Irag2 Inositol 1,4,5-triphosphate receptor associated 2 in Mus musculus

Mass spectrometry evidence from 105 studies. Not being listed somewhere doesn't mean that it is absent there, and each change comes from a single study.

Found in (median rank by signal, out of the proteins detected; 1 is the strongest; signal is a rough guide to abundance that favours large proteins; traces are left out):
- cultured microglia	no. 87 of 7000 (1 study)
- bone marrow-derived dendritic cells	no. 97 of 3200 (1 study)
- spleen B cells	no. 590 of 5900 (2 studies, 51 to 1100)
- Hoxb8 progenitor cells	no. 620 of 4800 (1 study)
- cortical GFP-negative cells	no. 640 of 4700 (1 study)
- bone marrow pro/pre-B cells	no. 610 of 4200 (1 study)
- peritoneal mast cells	no. 660 of 4700 (1 study)
- B cells	no. 720 of 4700 (2 studies, 110 to 1300)
- Hoxb8-derived neutrophils	no. 680 of 3900 (1 study)
- immortalized macrophages	no. 570 of 1900 (1 study)
- bone marrow monocytes	no. 910 of 4100 (1 study)
- activated CD4+ T cells	no. 970 of 4600 (2 studies, 870 to 1100)
- mast cells	no. 1200 of 6600 (1 study)
- distal colon	no. 1300 of 6000 (1 study)
- pre-B cells	no. 940 of 3000 (2 studies, 850 to 1000)
- naive CD4+ T cells	no. 1200 of 3800 (2 studies, 190 to 2100)
- Th2 cells	no. 1600 of 7200 (2 studies, 1500 to 1700)
- bone marrow neutrophils	no. 1200 of 4000 (3 studies, 290 to 1700)
- J774A.1 cells	no. 1600 of 5900 (1 study)
- naive CD8+ T cells	no. 1600 of 4700 (2 studies, 180 to 2900)
- activated splenocytes	no. 1700 of 5000 (1 study)
- peritoneal exudate cells	no. 1700 of 4700 (1 study)
- activated B cells	no. 2300 of 7800 (2 studies, 2000 to 2700)
- liver endothelial cells	no. 1700 of 4100 (1 study)
- peritoneal macrophages	no. 2200 of 6800 (1 study)
- IMG microglial cells	no. 2400 of 7700 (2 studies, 1700 to 3200)
- natural killer cells	no. 1900 of 4600 (1 study)
- splenic red pulp macrophages	no. 2300 of 6400 (1 study)
- lymph node T cells	no. 2400 of 7000 (1 study)
- bone marrow	no. 2600 of 7600 (2 studies, 1500 to 3600)
- hematopoietic progenitor cells	no. 2400 of 6600 (1 study)
- MutuDC cells	no. 2400 of 6400 (1 study)
- BV-2 cells	no. 2600 of 7100 (2 studies, 1400 to 3700)
- thymus	no. 2800 of 7800 (3 studies, 1100 to 3000)
- RAW264.7 cells	no. 2300 of 5300 (3 studies, 2200 to 2800)
- CD4+ T cells	no. 2700 of 7100 (5 studies, 1100 to 3700)
- T cells	no. 2500 of 6100 (3 studies, 1600 to 3500)
- marginal zone B cells	no. 2300 of 4900 (1 study)
- splenic marginal zone B cells	no. 2300 of 4900 (1 study)
- lung neutrophils	no. 2100 of 4000 (2 studies, 1700 to 2400)
- ileum	no. 2500 of 6100 (1 study)
- bone marrow-derived macrophages	no. 2700 of 5700 (6 studies, 630 to 5500)
- Ba/F3 cells	no. 2300 of 3900 (2 studies, 1200 to 3400)
- spleen	no. 3200 of 7000 (10 studies, middle half 2300 to 4500)
- liver sinusoidal endothelial cells	no. 3100 of 6500 (1 study)
- CD8+ T cells	no. 3300 of 6700 (9 studies, middle half 2700 to 3600)
- pancreas	no. 3600 of 7400 (2 studies, 2700 to 4500)
- AML cells	no. 3200 of 5600 (1 study)
- leukemia stem cells	no. 3400 of 6100 (2 studies, 2500 to 4200)
- microglia	no. 3600 of 6800 (4 studies, 770 to 5800)
- intestinal crypts	no. 2800 of 4100 (1 study)
- immortalized bone marrow-derived macrophages	no. 3500 of 6300 (1 study)
- blood progenitor cells	no. 4100 of 8300 (1 study)
- gonadal white adipocytes	no. 4100 of 7600 (1 study)
- blood myeloid cells	no. 3700 of 6000 (1 study)
- colon epithelial cells	no. 4200 of 7300 (2 studies)
- cytotoxic T cells	no. 4000 of 6600 (5 studies, 3400 to 4400)
- femur	no. 4000 of 6200 (1 study)
- BMA3.1A7 cells	no. 3800 of 5500 (1 study)
- spinal cord macrophages	no. 4700 of 8400 (1 study)
- pelvis	no. 4100 of 6100 (1 study)
- forearm bone	no. 4200 of 6400 (1 study)
- colon epithelium (Mus musculus with Citrobacter rodentium)	no. 4300 of 6300 (1 study)

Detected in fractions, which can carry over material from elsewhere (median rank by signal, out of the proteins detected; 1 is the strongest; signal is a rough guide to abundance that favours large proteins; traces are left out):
- bone marrow, membranes	no. 1500 of 8500 (1 study)

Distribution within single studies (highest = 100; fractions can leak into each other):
- thymus 100, spleen 62
- bone marrow 100, spleen 72, lung 29, large intestine 21, down to liver 13

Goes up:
- splenic B cells from Cd23-cre mice activated for 24 h on CD40L-expressing feeder cells with IL-4 | Eif4a1 knockout vs wild type | 1.7-fold (n=3)
- primary B cells from mouse lymph nodes | activated vs naive | 1.7-fold (n=3)
- EpCAM+ colonic epithelial cells sorted from distal colon of C57BL/6 mice | C. rodentium-attached vs non-attached cells, wild-type infection at 6 dpi | 1.3-fold (n=3)
- EpCAM+ colonic epithelial cells sorted from distal colon of C57BL/6 mice | C. rodentium-attached vs non-attached cells, CRM12 infection at 6 dpi | 1.4-fold (n=3)
- liver of mice | CDAHFD vs regular chow | 1.5-fold (n=6)
- cultured primary mouse mast cells | IL-4 vs untreated | 1.6-fold (n=4)
- cultured primary mouse mast cells | IgE and IL-4 vs untreated | 1.5-fold (n=4)
- right ventricle of mice | Pkp2 conditional knockout vs control | 1.4-fold (n=5)
- back skin of adult mice | imiquimod with vehicle gel vs vehicle gel only | 1.7-fold (n=6)
- spleen of C57BL/6J mice | 4 weeks vs 1 week of age | 2.8-fold (n=10)

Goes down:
- sorted CD45-intermediate B220-intermediate IgM-negative pro- and pre-B cell precursors from bone marrow of mice | leukemia with heterozygous mutant IL7R vs control pro/pre-B cells | 1.9-fold (n=3)
- EpCAM+ colonic epithelial cells sorted from distal colon of C57BL/6 mice | wild-type C. rodentium-attached cells (6 dpi) vs uninfected | 1.8-fold (n=3)
- EpCAM+ colonic epithelial cells sorted from distal colon of C57BL/6 mice | CRM12 C. rodentium-attached cells (6 dpi) vs uninfected | 1.6-fold (n=3)
- Lin-negative leukemia stem cells sorted from spleens of leukemic mice | Slc6a6 (TauT) knockout vs wild type | 1.5-fold (n=5)
- in vitro polarised CD4+ T cells from spleen and lymph nodes of mice | pathogenic Th2 (TSLP + anti-GITR) vs classical Th2 polarisation, in HDAC1 knockout cells | 1.6-fold (n=4)

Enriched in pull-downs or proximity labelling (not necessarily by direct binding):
- acyl-biotin exchange pull-downs from immortalized mouse bone marrow-derived macrophages | hydroxylamine-treated vs no-hydroxylamine control, LPS-stimulated cells | quantified only in LPS HA+ (n=3)

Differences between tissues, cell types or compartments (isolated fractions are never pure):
- Mus musculus | GFP-positive interneurons vs GFP-negative cells, both sham | 2.2-fold higher (n=6)
- Mus musculus | cTECs vs mTECs | 2.7-fold lower (n=3)
- Mus musculus | sorted mast cells vs total peritoneal exudate cells | 3.9-fold higher (n=6)
- Mus musculus | pDC vs cDC1 | 1.8-fold higher (n=4)